ST14 Suppressor of tumorigenicity 14 protein homolog, Gallus gallus

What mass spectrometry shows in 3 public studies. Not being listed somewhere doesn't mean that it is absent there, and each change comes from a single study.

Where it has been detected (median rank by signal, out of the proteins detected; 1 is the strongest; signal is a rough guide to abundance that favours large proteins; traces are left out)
bursa of Fabricius (Gallus gallus with Reticuloendotheliosis virus)  #1800 of 5600 (1 study)
midbrain  #2400 of 5800 (1 study)
liver  #2700 of 5300 (1 study)